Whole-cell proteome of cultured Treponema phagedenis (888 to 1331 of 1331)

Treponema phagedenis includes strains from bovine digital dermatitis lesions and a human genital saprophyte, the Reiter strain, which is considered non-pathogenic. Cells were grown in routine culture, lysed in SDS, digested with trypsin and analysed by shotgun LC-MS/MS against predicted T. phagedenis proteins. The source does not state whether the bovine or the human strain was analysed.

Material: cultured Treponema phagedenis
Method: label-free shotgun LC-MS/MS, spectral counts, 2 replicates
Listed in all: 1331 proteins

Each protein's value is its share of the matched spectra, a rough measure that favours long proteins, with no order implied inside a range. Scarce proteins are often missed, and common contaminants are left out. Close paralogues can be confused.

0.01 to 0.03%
symbol	accession	protein
A0A0B7H162	A0A0B7H162	Protein Soj homolog
A0A0B7H1W0	A0A0B7H1W0	Uncharacterized protein
apbE	A0A0B7GS75	FAD:protein FMN transferase
argR	A0A0B7GPM2	Arginine repressor
aroH	A0A0B7GZ85	chorismate mutase
def	A0A0B7H2C4	Peptide deformylase
dhaK	A0A0B7H1D8	Dihydroxyacetone kinase subunit DhaK
dnaG	A0A0B7GW32	DNA primase
dnaJ	A0AA87TFE9	Chaperone protein DnaJ
dtd	A0A0B7GTI7	D-aminoacyl-tRNA deacylase
eda	A0AAE6M630	Bifunctional 4-hydroxy-2-oxoglutarate aldolase/2-dehydro-3-deoxy-phosphogluconate aldolase
engB	A0A0B7GTM2	Probable GTP-binding protein EngB
fliI	A0A0B7GTG6	Flagellum-specific ATP synthase
fusA-1	S6A309	Elongation factor G
FUT82_00115	A0A0B7GZ54	DUF4340 domain-containing protein
FUT82_00135	A0A0B7GYA5	CDP-alcohol phosphatidyltransferase
FUT82_00275	A0A0B7GXQ2	SAM-dependent methyltransferase
FUT82_00295	A0A0B7GV06	Polymer-forming cytoskeletal protein
FUT82_00325	A0A0B7GUJ9	Tetratricopeptide repeat protein
FUT82_00360	A0A0B7GY27	Multidrug export protein MepA
FUT82_00995	A0A0B7H1H2	Acyl-CoA thioester hydrolase, YbgC/YbaW family
FUT82_01050	A0A0B7GYU1	Aminotransferase, class V
FUT82_01070	A0A0B7GR57	IclR family transcriptional regulator
FUT82_01115	A0A0B7GVV8	Flagellar biosynthesis anti-sigma factor FlgM
FUT82_02870	A0AAE6ISL7	GH29D-like beta-sandwich domain-containing protein
FUT82_02960	A0A0B7GWF7	Permease, YjgP/YjgQ family
FUT82_02965	A0A0B7GYY7	Permease, YjgP/YjgQ family
FUT82_03100	A0A0B7GRP2	Uncharacterized protein
FUT82_03430	A0A0B7GS40	Oxaloacetate decarboxylase gamma chain
FUT82_03655	A0A0B7GWK6	Na+/H+ antiporter NhaC family protein
FUT82_03695	A0A0B7H294	Phosphoesterase
FUT82_03755	A0A0B7GZJ6	Outer membrane protein beta-barrel domain-containing protein
FUT82_03785	A0A0B7GX30	Tetratricopeptide repeat protein
FUT82_03865	A0AAE6IS73	OmpA family protein
FUT82_03940	A0AAE6IRV9	Molecular chaperone DnaJ
FUT82_03985	A0A0B7GUU3	DUF192 domain-containing protein
FUT82_04095	A0A0B7GWY1	Tetratricopeptide repeat protein
FUT82_04140	A0A0B7GR48	Biotin--(Acetyl-CoA-carboxylase) ligase
FUT82_04295	A0A0B7GTA9	ABC transporter ATP-binding protein
FUT82_04350	A0A0B7GTC2	Uncharacterized protein
FUT82_04425	A0AAE6IS96	FAD-binding protein
FUT82_04450	A0A0B7GXS0	Lipoprotein
FUT82_04510	A0A0B7GWL1	Alpha/beta hydrolase
FUT82_04990	A0AAE6ISH6	PBP domain-containing protein
FUT82_05020	A0AAE6IUC8	Phosphohydrolase
FUT82_05110	A0A0B7GZV5	Uncharacterized protein
FUT82_05390	A0A5D5BRH9	IS630 family transposase
FUT82_05555	A0A0B7GXA0	Methyltransferase domain-containing protein
FUT82_05590	A0A0B7H2G6	ABC transporter permease
FUT82_05630	A0AAE6ISN9	DeoR/GlpR transcriptional regulator
FUT82_05745	A0AAE6ITC1	Sugar ABC transporter ATP-binding protein
FUT82_05760	A0A0B7GZW5	Substrate-binding domain-containing protein
FUT82_05885	A0A0B7GUS3	NAD(P)H-dependent oxidoreductase
FUT82_05995	A0AAE6M8G7	P13 family porin
FUT82_06050	A0A0B7GVF2	DUF4097 domain-containing protein
FUT82_06200	A0A0B7GQQ2	Cyclic nucleotide-binding domain protein
FUT82_06215	A0A0B7GW89	diguanylate cyclase
FUT82_06390	A0AAE6ISZ7	DUF541 domain-containing protein
FUT82_06480	A0A0B7GQD2	Kinase, PfkB family
FUT82_06640	A0A0B7GVZ9	Capsule assembly Wzi family protein
FUT82_06705	A0A0B7GTJ3	Uncharacterized protein
FUT82_06740	A0A0B7GQJ0	Secondary thiamine-phosphate synthase enzyme
FUT82_06860	A0A0B7H2E2	Putative metallophosphoesterase
FUT82_06915	A0A0B7H1L2	Acetyltransferase, GNAT family
FUT82_06940	A0AAE6M6P7	DUF4198 domain-containing protein
FUT82_07005	A0A0B7H1J5	Pentapeptide repeat family protein
FUT82_07075	A0A0B7GWM8	RND family transporter
FUT82_07090	A0A0B7H2A7	PP-loop family protein
FUT82_07100	A0A0B7GTM3	YmdB family metallophosphoesterase
FUT82_07205	A0AAE6IT62	MBL fold metallo-hydrolase
FUT82_07350	A0A0B7GP96	HDIG domain protein
FUT82_07420	A0A0B7H077	Lipoprotein
FUT82_07535	A0AAE6M7I2	ABC transporter ATP-binding protein
FUT82_07550	A0AAE6ITB0	DUF2318 domain-containing protein
FUT82_07650	A0A0B7H030	Uncharacterized protein
FUT82_07750	A0AAE6IT51	GntR family transcriptional regulator
FUT82_07775	A0A0B7GPG1	AAA family ATPase
FUT82_08160	A0AAE6ITR1	Lipoprotein
FUT82_08310	A0A0B7H159	ABC transporter, substrate-binding protein, family 3
FUT82_08340	A0AAE6IU58	Pallilysin-related adhesin
FUT82_08470	A0A0B7GYF1	8-oxo-dGTP diphosphatase
FUT82_08485	A0A0B7GTT6	DUF1007 family protein
FUT82_08495	A0A0B7GSB4	Chromosome partitioning protein ParB
FUT82_08650	A0A0B7GUR7	Lipoprotein
FUT82_08805	A0AAE6M6X5	DUF262 domain-containing protein
FUT82_08955	A0A0B7GSU9	Uncharacterized protein
FUT82_08975	A0AAE6M8V1	ABC transporter ATP-binding protein
FUT82_08990	A0AAE6ITQ9	FmdB family transcriptional regulator
FUT82_09290	A0AAE6M8B1	site-specific DNA-methyltransferase (adenine-specific)
FUT82_09355	A0A0B7GXJ2	HD domain protein
FUT82_09540	A0A0B7GT25	ABC transporter permease
FUT82_09590	A0A0B7GY91	Type-4 uracil-DNA glycosylase
FUT82_09645	A0A0B7GT12	Ubiquitin-like domain-containing protein
FUT82_09650	A0AAE6M8C7	Flagellar hook-associated protein 2
FUT82_09820	A0A0B7GXB4	Uncharacterized protein
FUT82_10295	A0A0B7GT20	Tetratricopeptide repeat protein
FUT82_10665	A0AAE6M7D1	Sugar ABC transporter ATP-binding protein
FUT82_10810	A0AAE6IUF8	HAMP domain-containing protein
FUT82_10845	A0A0B7GQG1	Motility associated factor glycosyltransferase family protein
FUT82_10930	A0AAE6M8K0	Dicarboxylate/amino acid:cation symporter
FUT82_11205	A0A0B7GPY1	Ascorbate-specific PTS system EIIC component
FUT82_11540	A0AAE6M870	Polyprenyl synthetase family protein
FUT82_11560	A0A0B7GYP6	UPF0597 protein FUT82_11560
FUT82_11610	A0A0B7GYN6	Uncharacterized protein
FUT82_11675	A0A0B7GW60	Isoamylase
FUT82_11735	A0A0B7H187	Tetratricopeptide repeat protein
FUT82_11795	A0AAE6M946	Uncharacterized protein
FUT82_12840	A0A0B7GZX3	Hydrolase, TatD family
FUT82_12865	A0A0B7GXG0	Polyphenol oxidase family protein
FUT82_12965	A0A0B7GU73	Leucine-rich repeat domain-containing protein
FUT82_13025	A0AAE6IUY7	DUF4097 domain-containing protein
FUT82_13340	A0A0B7GWY4	RNA methyltransferase
FUT82_13405	A0A0B7GUE3	MOSC domain protein
FUT82_13435	A0A0B7GWW9	Purine permease
FUT82_13620	A0AAE6IVH0	Transcriptional regulator MntR
FUT82_13660	A0AAE6IX44	DUF3575 domain-containing protein
FUT82_13800	A0A0B7GT51	Lipoprotein
FUT82_13855	A0A0B7GQH4	BCCT family transporter
FUT82_14130	A0A0B7GU61	HAMP domain protein
FUT82_14155	A0A7H8VSK8	ABC transporter ATP-binding protein
FUT82_14175	A0A0B7GWV7	Transketolase
FUT82_14180	A0AAE6IVD1	Transketolase family protein
FUT82_14470	A0AAE6IVU1	Methyl-accepting chemotaxis protein
FUT82_14650	A0AAE6IVX1	Methyltransferase
FUT82_14660	A0A0B7GV02	TIGR02678 family protein
FUT82_15025	A0A0B7GWC2	Hsp20/alpha crystallin family protein
FUT82_15360	A0A0B7GUV2	SAM-dependent methyltransferase
FUT82_15410	A0AAE6IVQ3	Patatin-like phospholipase family protein
FUT82_15415	A0A0B7GXF3	NusG domain II-containing protein
FUT82_15445	A0AAE6M8P7	alpha-L-fucosidase
FUT82_15460	A0AAE6IW69	Divergent PAP2 family protein
FUT82_15570	A0A0B7H029	Uncharacterized protein
FUT82_15745	A0A0B7GXQ9	Lipoprotein
FUT82_15840	A0A0B7H2Y1	Flagellar biosynthetic protein FliO
FUT82_15990	A0AAE6IWL3	Uncharacterized protein
FUT82_16125	A0A0B7GSA6	ABC transporter ATP-binding protein
FUT82_16255	A0AAE6IVZ6	[2Fe-2S]-binding domain-containing protein
FUT82_16270	A0AAE6IXK4	MptD family putative ECF transporter S component
FUT82_16285	A0A0B7GWJ2	ABC transporter ATP-binding protein
FUT82_16370	A0AAE6M816	type II site-specific deoxyribonuclease
FUT82_16380	A0AAE6IWG9	Adhesin domain-containing protein
FUT82_16435	A0A0B7GYT7	Lipoprotein
FUT82_16470	A0A0B7GZE9	Uncharacterized protein
FUT82_16505	A0A0B7GXN5	Ribosomal RNA small subunit methyltransferase E
FUT82_16525	A0AAE6M9A9	Carbohydrate ABC transporter substrate-binding protein
FUT82_16885	A0A0B7GT34	DUF4432 family protein
FUT82_16930	A0A0B7GW79	SUF system FeS assembly protein, NifU family
gcdB	A0A0B7GWC4	Glutaconyl-CoA decarboxylase subunit beta
glyS	S5ZYR0	Glycine--tRNA ligase
hflX	A0AAE6IW88	GTPase HflX
HMPREF9195_00088	A0AA87THK4	Cyclohex-1-ene-1-carbonyl-CoA dehydrogenase
HMPREF9195_00105	A0AA87NNY9	Tetratricopeptide repeat protein
HMPREF9195_00289	A0AA87TFJ2	DNA-binding protein
HMPREF9195_00323	A0AA87NTE3	FliA/WhiG family RNA polymerase sigma factor
HMPREF9195_00384	A0AA87NTH9	Flagellin
HMPREF9195_00436	A0AA87NSM9	Metalloprotease TldD/E C-terminal domain-containing protein
HMPREF9195_01187	A0AA87NQA6	Glyceraldehyde-3-phosphate dehydrogenase
HMPREF9195_01200	A0AA87NM07	Ribose/galactose/methyl galactoside import ATP-binding protein
HMPREF9195_01345	A0AA87NRY2	Outer membrane protein assembly factor BamA
HMPREF9195_01435	A0AA87TER3	ATPase BadF/BadG/BcrA/BcrD type domain-containing protein
HMPREF9195_01977	A0AA87NPZ1	Single-stranded DNA-binding protein
HMPREF9195_02075	A0AA87TE83	DNA topoisomerase (ATP-hydrolyzing)
HMPREF9195_02239	A0AA87NK87	Membrane iron-sulfur containing protein FtrD-like domain-containing protein
HMPREF9195_02249	A0AA87TE21	Flagellar motor switch protein FliG
hprK	A0A0B7GPH7	HPr kinase/phosphorylase
infA	A0A0B7GUT3	Translation initiation factor IF-1
ispF	A0A0B7GRL2	2-C-methyl-D-erythritol 2,4-cyclodiphosphate synthase
ispH	A0A0B7GXB0	4-hydroxy-3-methylbut-2-enyl diphosphate reductase
ispU	A0A0B7GW85	Isoprenyl transferase
mfd	A0A0B7H1N6	Transcription-repair-coupling factor
miaA	A0A0B7GWJ4	tRNA dimethylallyltransferase
mro	A0A0B7GTY7	Aldose 1-epimerase
murI	A0A0B7GWP5	Glutamate racemase
nrdR	A0A0B7H174	Transcriptional repressor NrdR
pcrA	A0A0B7GY07	DNA 3'-5' helicase
pfkA	A0AA87TGX3	ATP-dependent 6-phosphofructokinase
proB	A0AAE6M7B3	Glutamate 5-kinase
purF	A0A0B7GYQ4	Amidophosphoribosyltransferase
purH	A0A0B7GX43	Bifunctional purine biosynthesis protein PurH
queA	A0AAE6IVJ2	S-adenosylmethionine:tRNA ribosyltransferase-isomerase
rbsK	A0A0B7GQJ8	Ribokinase
recG	A0A0B7GWH0	ATP-dependent DNA helicase RecG
rho	A0AA87NL78	Transcription termination factor Rho
rlmB	A0A0B7GUS9	23S rRNA (Guanosine(2251)-2'-O)-methyltransferase RlmB
rnhA	A0A7H8VML9	Ribonuclease H
rpe	A0A0B7GT17	Ribulose-phosphate 3-epimerase
rpmB	A0A0B7GY43	Large ribosomal subunit protein bL28
rpmD	A0A0B7GX54	Large ribosomal subunit protein uL30
rpmE	A0A0B7H2N0	Large ribosomal subunit protein bL31
rpmH	A0A0B7GSJ0	Large ribosomal subunit protein bL34
rpmJ	A0AAE6M872	Large ribosomal subunit protein bL36
rpsQ	A0AA87TFT2	Small ribosomal subunit protein uS17
rpsU	A0A0B7H1J9	Small ribosomal subunit protein bS21
rseP	A0AAE6IUP9	Zinc metalloprotease
rsgA	A0A0B7GX49	Small ribosomal subunit biogenesis GTPase RsgA
rsxA	A0A0B7GW40	Ion-translocating oxidoreductase complex subunit A
SAMN04487977_102184	A0A1H9CHR8	SSU ribosomal protein S5P
scpB	A0A0B7GU06	SMC-Scp complex subunit ScpB
secE	A0A0B7GZL3	Protein translocase subunit SecE
smpB	A0A0B7GTP1	SsrA-binding protein
spoVG	A0A0B7GSD7	Putative septation protein SpoVG
tlyB	A0A0B7GU57	Hemolysin B
tmk	A0A0B7GSY6	Thymidylate kinase
TPE_0013	S6A2A9	SPFH domain-containing protein
TPE_2206	S5ZWC7	Flagellin
TPE_2287	S6A4T6	Uncharacterized protein
TPHV1_100085	A0A0B7GUW8	Endonuclease/exonuclease/phosphatase family protein
TPHV1_10068	A0A0B7GTU2	Lipoprotein
TPHV1_110077	A0A0B7GW17	Acyltransferase
TPHV1_120032	A0A0B7GR29	Uncharacterized protein
TPHV1_120081	A0A0B7GTV0	Flavoprotein family protein
TPHV1_130058	A0A0B7GVQ6	4Fe-4S binding domain protein
TPHV1_130079	A0A0B7GWP3	DUF969 domain-containing protein
TPHV1_140015	A0A0B7GU65	Methyl-accepting chemotaxis protein signaling domain protein
TPHV1_140035	A0A0B7GU82	RNA methyltransferase, TrmH family
TPHV1_160051	A0A0B7GW99	Uncharacterized protein
TPHV1_190031	A0A0B7GS42	DUF1284 domain-containing protein
TPHV1_20011	A0A0B7GS89	Lipoprotein
TPHV1_20151	A0A0B7GSM0	Uncharacterized protein
TPHV1_210099	A0A0B7GYX4	Tetratricopeptide repeat protein
TPHV1_250004	A0A0B7GYF5	Acetyltransferase, GNAT family
TPHV1_30157	A0A0B7GXE8	chitinase
TPHV1_320014	A0A0B7H0G2	Sporulation and cell division repeat protein
TPHV1_350013	A0A0B7GXY4	GTP-binding domain protein
TPHV1_40063	A0A0B7H010	PTS system, beta-glucoside-specific, IIABC component
TPHV1_40076	A0A0B7GVQ5	Uncharacterized protein
TPHV1_40084	A0A0B7H0X8	Uncharacterized protein
TPHV1_40198	A0A0B7H0C9	HD domain-containing protein
TPHV1_50092	A0A0B7GYW6	Uncharacterized protein
TPHV1_50093	A0A0B7GWE4	Radical SAM domain protein
TPHV1_50095	A0A0B7H0Q7	DUF4325 domain-containing protein
TPHV1_50114	A0A0B7GW02	Putative YigZ family protein
TPHV1_50142	A0A0B7GZ18	ABC transporter, solute-binding protein
TPHV1_510032	A0A0B7H157	Tetratricopeptide repeat protein
TPHV1_60007	A0A0B7GWI9	RNB-like protein
TPHV1_60029	A0A0B7H289	SNF2 family N-terminal domain protein
TPHV1_70086	A0A0B7GXH9	Polymer-forming cytoskeletal protein
TPHV1_70090	A0A0B7GZZ3	Nodulation efficiency protein D
TPHV1_80048	A0A0B7H230	PSP1 C-terminal domain protein
TPHV1_80052	A0A0B7GX94	Peptidase, M23 family
TPHV1_80095	A0A0B7H0C6	tRNA ligases class II (D, K and N)
TPHV1_90089	A0A0B7H2J4	Uncharacterized protein
truA	A0AAE6IVE2	tRNA pseudouridine synthase A
tsaE	A0A0B7GSJ9	tRNA threonylcarbamoyladenosine biosynthesis protein TsaE
whiG	A0A0B7GXP6	RNA polymerase sigma factor WhiG
xseB	A0A0B7GUZ3	Exodeoxyribonuclease 7 small subunit
yaeT	A0A0B7GPX9	Outer membrane protein assembly factor BamA
ybaK	A0AAE6IXL9	Cys-tRNA(Pro)/Cys-tRNA(Cys) deacylase
ybeZ	A0A0B7GYX9	PhoH-like protein
ychF	A0AA87NRC4	Ribosome-binding ATPase YchF
ydaH	A0A0B7GZB1	AbgT family transporter
yebC	A0A0B7GXH5	Probable transcriptional regulatory protein FUT82_16160
ytzG	A0A0B7GY31	Pseudouridine synthase
yufO	A0A0B7GZ56	ABC transporter ATP-binding protein
yugP	A0A0B7GT55	Putative membrane protease YugP
yvgL	A0A0B7GW14	Molybdate ABC transporter substrate-binding protein

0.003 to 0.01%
gene name	accession	description
acyP	A0A0B7GRG1	acylphosphatase
braB	A0A0B7GZH1	Branched-chain amino acid transport system carrier protein BraB
clpA	A0A0B7GUL5	ATP-dependent Clp protease ATP-binding subunit ClpA
coaE	A0A0B7GXA3	Dephospho-CoA kinase
csrA	A0A0B7GY67	Translational regulator CsrA
cydB	A0A0B7GYB8	Cytochrome bd ubiquinol oxidase subunit 2
cydC	A0A0B7GZ69	ATP-binding/permease protein CydC
cydD	A0A0B7GWL7	ATP-binding/permease protein CydD
dnaB	A0A0B7GQM9	Replicative DNA helicase
flgC	A0A0B7GTG2	Flagellar basal-body rod protein FlgC
flgG	A0A0B7GX41	Flagellar basal-body rod protein FlgG
flhF	A0A0B7H254	Flagellar biosynthesis protein FlhF
FUT82_00075	A0AAF1DB93	2-hydroxyacyl-CoA dehydratase
FUT82_00165	A0A0B7GYB2	Acetyltransferase, GNAT family
FUT82_00210	A0A0B7GXR6	TRAP transporter small permease
FUT82_00240	A0A0B7GY90	AI-2E family transporter
FUT82_00345	A0A0B7GWF0	Uncharacterized protein
FUT82_00610	A0AAE6IRT7	Uncharacterized protein
FUT82_00675	A0A0B7GUI3	ABC transporter, solute-binding protein
FUT82_00930	A0A0B7GWD9	Hydrolase, TatD family
FUT82_00950	A0A0B7GVW6	FCD domain protein
FUT82_01720	A0A0B7GVW5	HlyC/CorC family transporter
FUT82_02835	A0A0B7GXB3	Cell division protein ZapA
FUT82_03250	A0AAE6M837	Uncharacterized protein
FUT82_03345	A0AAE6M846	PHP domain-containing protein
FUT82_03350	A0A0B7GWD7	Uncharacterized protein
FUT82_03510	A0A0B7GVL4	Uncharacterized protein
FUT82_03600	A0A0B7GV56	DUF3276 family protein
FUT82_03765	A0A0B7GWM1	Outer membrane lipoprotein-sorting protein
FUT82_03775	A0A0B7H2A2	ABC transporter ATP-binding protein
FUT82_03960	A0A0B7GUT9	RNA polymerase sigma factor
FUT82_04175	A0AAE6M6B2	Cytochrome c biogenesis protein CcdA
FUT82_04320	A0A0B7GSV0	Uncharacterized protein
FUT82_04325	A0AAE6M684	Uncharacterized protein
FUT82_04420	A0A0B7GTD3	FAD dependent oxidoreductase
FUT82_04480	A0AAE6M7A8	HAD family hydrolase
FUT82_04565	A0AAE6M7B1	DUF871 domain-containing protein
FUT82_05005	A0A0B7GUS5	PspC domain protein
FUT82_05010	A0AAE6IT52	DUF4097 domain-containing protein
FUT82_05435	A0A0B7GUJ5	NlpC/P60 family protein
FUT82_05720	A0A0B7H2J5	ABC transporter ATP-binding protein
FUT82_06045	A0A0B7GWC9	Uncharacterized protein
FUT82_06205	A0A0B7GR41	Uncharacterized protein
FUT82_06220	A0AAE6ISP2	Uncharacterized protein
FUT82_06240	A0A0B7GVA9	MerR family transcriptional regulator
FUT82_06265	A0A0B7GVA4	Coproporphyrinogen III oxidase family protein
FUT82_06610	A0A0B7GQF9	ornithine decarboxylase
FUT82_06635	A0A0B7GV32	Capsule assembly Wzi family protein
FUT82_06715	A0A0B7GQI6	DUF3100 domain-containing protein
FUT82_06910	A0A0B7H2D4	Thiamine diphosphokinase
FUT82_07185	A0A0B7GS60	Calcium/sodium antiporter
FUT82_07215	A0AAE6IT20	Adenylate/guanylate cyclase domain-containing protein
FUT82_07305	A0A0B7GP84	YGGT family protein
FUT82_07785	A0AAE6M823	Tetratricopeptide repeat protein
FUT82_08095	A0AAE6IU50	Uncharacterized protein
FUT82_08360	A0A0B7GVG8	5-formyltetrahydrofolate cyclo-ligase
FUT82_08440	A0A0B7GVY3	Uncharacterized protein
FUT82_08705	A0A0B7GPF6	Sugar transporter
FUT82_09520	A0A0B7GVN6	Response regulatory domain-containing protein
FUT82_09770	A0A0B7GVJ7	Acetyltransferase
FUT82_09830	A0A0B7GSY0	DUF1361 domain-containing protein
FUT82_10700	A0A0B7GVI7	Uncharacterized protein
FUT82_10725	A0A0B7GVI2	Oxidoreductase, short chain dehydrogenase/reductase family protein
FUT82_10820	A0A0B7GQ16	L-threonylcarbamoyladenylate synthase
FUT82_10840	A0A0B7GQ11	DUF115 domain-containing protein
FUT82_11430	A0A0B7GTK5	M15 family metallopeptidase
FUT82_11555	A0A0B7GW82	Dicarboxylate/amino acid:cation symporter
FUT82_11900	A0AAE6IUW1	Lipoprotein
FUT82_12330	A0A0B7GR09	DNA-binding protein
FUT82_12620	A0A0B7GWB4	Phospholipid-binding domain protein
FUT82_12760	A0AAE6IUV8	CinA family protein
FUT82_12815	A0A0B7GZX9	PHP domain protein
FUT82_12975	A0A0B7GZE1	ClbS/DfsB family four-helix bundle protein
FUT82_12980	A0A0B7GYL9	Flavin reductase family protein
FUT82_13035	A0AAE6IV66	Uncharacterized protein
FUT82_13060	A0AAE6IVQ2	HAD-IIA family hydrolase
FUT82_13065	A0A0B7GWL9	TRAP transporter large permease
FUT82_13160	A0A0B7GVR7	TPM domain-containing protein
FUT82_13170	A0A0B7GRI6	Flavodoxin-like domain-containing protein
FUT82_13465	A0AAE6M8Q0	Transcriptional regulator
FUT82_13500	A0A0B7GRR7	Sodium:proton antiporter
FUT82_13925	A0A0B7GYI3	Chromate transport protein
FUT82_14040	A0A0B7GWK0	Ion transporter
FUT82_14165	A0A0B7GV45	PTS sugar transporter subunit IIB
FUT82_14310	A0AAE6IVR9	ABC transporter substrate-binding protein
FUT82_14390	A0A0B7H131	Heavy metal-associated domain protein
FUT82_14665	A0A0B7GVF7	TIGR02677 family protein
FUT82_14750	A0A0B7GZG4	DUF459 domain-containing protein
FUT82_15055	A0A0B7GTN8	Uncharacterized protein
FUT82_15145	A0A0B7GZB7	Lipoprotein
FUT82_15280	A0A0B7H038	ECF transporter S component
FUT82_15300	A0A0B7GXH7	Bacteriohemerythrin
FUT82_15475	A0A0B7GU94	NQR2/RnfD/RnfE family protein
FUT82_15490	A0A0B7GZY5	Uncharacterized protein
FUT82_15510	A0AAE6M867	GMP synthase (glutamine-hydrolyzing)
FUT82_15770	A0AAE6IWB0	Polymer-forming cytoskeletal protein
FUT82_16275	A0A0B7H279	Isoprenylcysteine carboxylmethyltransferase family protein
FUT82_16395	A0AAE6IW17	Uncharacterized protein
FUT82_16490	A0A0B7GZE3	RNA methyltransferase, TrmH family, group 1
FUT82_16565	A0A0B7GXT4	Lipoprotein
FUT82_16895	A0A0B7GXV9	Sporulation and cell division repeat protein
glyA	S6A353	Serine hydroxymethyltransferase
groEL	A0AA87TFM2	Chaperonin GroEL
guaB	S6A7W8	Inosine 5-monophosphate dehydrogenase
HMPREF9195_00034	A0AA87NT54	Simple sugar transport system permease
HMPREF9195_00325	A0AA87NN47	Methyl-accepting chemotaxis protein
HMPREF9195_00326	A0AA87NRK9	Helicase HerA-like C-terminal domain-containing protein
HMPREF9195_00543	A0AA87THB8	pyridoxal kinase
HMPREF9195_00557	A0AA87TFQ9	Methyl-accepting chemotaxis protein
HMPREF9195_01030	A0AA87NUY9	ornithine decarboxylase
HMPREF9195_01313	A0AA87TEU5	Probable transcriptional regulatory protein HMPREF9195_01313
HMPREF9195_01449	A0AA87TET2	CBS domain-containing protein
HMPREF9195_01691	A0AA87NRA7	Galactokinase
HMPREF9195_01709	A0AA87TEA2	Biotin transporter
HMPREF9195_01835	A0AA87NKT4	ABC transporter ATP-binding protein
HMPREF9195_02079	A0AA87NKK6	ABC transporter domain-containing protein
HMPREF9195_02140	A0AA87TE39	ABC transporter domain-containing protein
HMPREF9195_02248	A0AA87TE27	Flagellar M-ring protein FliF
HMPREF9195_02250	A0AA87TE16	Flagellar assembly protein FliH
HMPREF9195_02376	A0AA87NNQ5	Glycosyl hydrolase family 13 catalytic domain-containing protein
HNP76_000328	A0A7W8LL31	Flagellin
HNP76_002148	A0A7W8GAH1	Sulfite exporter TauE/SafE/copper chaperone CopZ
HNP76_002677	A0A7W8GBQ4	Ig-like domain-containing protein
iolC	A0AAE6ISK2	5-dehydro-2-deoxygluconokinase
khpB	A0AA87TFL8	RNA-binding protein KhpB
lnt	A0A0B7GZB8	Apolipoprotein N-acyltransferase
lspA	S5ZWK0	Lipoprotein signal peptidase
mgtA	A0A0B7GW35	Magnesium-importing ATPase
nadD	A0A0B7H062	Probable nicotinate-nucleotide adenylyltransferase
nrdA	S6A803	Ribonucleoside-diphosphate reductase
pgsA	A0A0B7GXG5	CDP-diacylglycerol--glycerol-3-phosphate 3-phosphatidyltransferase
ppdK	S6A7V9	Pyruvate, phosphate dikinase
ppnK	A0A0B7GUI0	NAD kinase
prfA	A0AA87NP85	Peptide chain release factor 1
priA	A0A0B7GVM6	Replication restart protein PriA
proC	A0A0B7GYF4	Pyrroline-5-carboxylate reductase
prrA	A0A0B7GWK7	Putative proline-rich repeat lipoprotein
pth	A0A0B7GQX5	Peptidyl-tRNA hydrolase
pyrG	A0AA87NRH1	CTP synthase
rfbA	S6A2J2	Glucose-1-phosphate thymidylyltransferase
rnpA	A0AAE6ITB4	Ribonuclease P protein component
rsmE	A0A0B7GSI0	Ribosomal RNA small subunit methyltransferase E
SAMN04487977_105120	A0A1H9GSI3	Pyruvate, phosphate dikinase
tilS	A0A0B7GWN7	tRNA(Ile)-lysidine synthase
TPE_0586	S5ZKK9	Glycerophosphoryl diester phosphodiesterase
TPE_1431	S6A3X2	PolyA polymerase
TPE_1900	S6A8T2	TPR protein
TPE_1903	S5ZP27	Zn-dependent protease
TPE_2150	S6A8Y2	Zinc metalloprotease
TPE_2205	S6A8Z3	Flagellin
TPE_2240	S6A900	ComEC/Rec2-like protein
TPE_2510	S5ZQP8	Oligopeptide/dipeptide ABC transporter ATP-binding protein
TPHV1_100090	A0A0B7GUX5	Uncharacterized protein
TPHV1_10030	A0A0B7GS73	Uncharacterized protein
TPHV1_10038	A0A0B7GTQ9	Citrate transporter
TPHV1_10113	A0A0B7GTZ3	ABC transporter, permease protein
TPHV1_130080	A0A0B7GU47	DUF979 domain-containing protein
TPHV1_150026	A0A0B7GRA8	Putative selenate reductase, YgfK subunit
TPHV1_150046	A0A0B7GRC4	Putative cysteine desulfurase family protein
TPHV1_160058	A0A0B7GUN7	HAMP domain protein
TPHV1_170026	A0A0B7GWE2	SPFH/Band 7/PHB domain protein
TPHV1_170041	A0A0B7GWF6	histidine kinase
TPHV1_200025	A0A0B7GXQ0	Uncharacterized protein
TPHV1_200046	A0A0B7GYK7	Right handed beta helix domain-containing protein
TPHV1_200054	A0A0B7GSZ6	Acetyltransferase, GNAT family
TPHV1_20074	A0A0B7GVH0	Oxidoreductase, NAD-binding domain protein
TPHV1_20169	A0A0B7GVP9	Cyclic nucleotide-binding domain protein
TPHV1_210103	A0A0B7GY12	7TM receptor with intracellular HD hydrolase
TPHV1_230017	A0A0B7GY99	Uncharacterized protein
TPHV1_270011	A0A0B7GTV7	Nucleoid-associated protein TPHV1_270011
TPHV1_270015	A0A0B7GUA7	Phosphoribosylformylglycinamidine synthase
TPHV1_290020	A0A0B7GUE2	MazG family protein
TPHV1_30156	A0A0B7GZZ5	alpha-L-fucosidase
TPHV1_30167	A0A0B7GXF6	HAMP domain protein
TPHV1_30181	A0A0B7H025	Type I restriction modification DNA specificity domain protein
TPHV1_310009	A0A0B7GZG1	Methyl-accepting chemotaxis protein signaling domain protein
TPHV1_310010	A0A0B7H0D0	Methyl-accepting chemotaxis protein signaling domain protein
TPHV1_320015	A0A0B7GXU3	LapA family protein
TPHV1_40162	A0A0B7GVF5	Uracil permease
TPHV1_50022	A0A0B7GYP1	Transporter
TPHV1_50091	A0A0B7H1J0	Arylsulfatase
TPHV1_50135	A0A0B7H0T7	Transcriptional regulator, TetR family
TPHV1_60097	A0A0B7GWQ7	DUF4198 domain-containing protein
TPHV1_80056	A0A0B7GXR9	Uncharacterized protein
troB	A0A0B7GVQ2	Zinc transport system ATP-binding protein TroB
trpF	A0A1H9HQD9	N-(5'-phosphoribosyl)anthranilate isomerase
ycjV	A0A0B7H0P6	Putative sugar transporter subunit: ATP-binding component of ABC superfamily transporter
yrbE	A0A0B7H1R4	Inositol 2-dehydrogenase